CASQ2 – Calsequestrin in Gallus gallus

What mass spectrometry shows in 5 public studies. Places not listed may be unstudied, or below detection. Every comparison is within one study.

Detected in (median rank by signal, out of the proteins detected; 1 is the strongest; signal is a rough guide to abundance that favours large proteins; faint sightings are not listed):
* breast muscle — no. 36 of 840 (2 studies, 26 to 46)
* skeletal muscle — no. 150 of 1000 (1 study)

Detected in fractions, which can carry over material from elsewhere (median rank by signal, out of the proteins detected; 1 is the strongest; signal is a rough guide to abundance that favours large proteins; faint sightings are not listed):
* pectoralis major muscle, sarcoplasmic reticulum — no. 5 of 1700 (1 study)

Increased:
* day 15 vs day 1 of chondrogenic culture, in chondrogenic micromass cultures from chicken embryonic limb bud chondroprogenitor cells: 6.6x (n=3)
* day 6 vs day 1 of chondrogenic culture, in chondrogenic micromass cultures from chicken embryonic limb bud chondroprogenitor cells: 8.7x (n=3)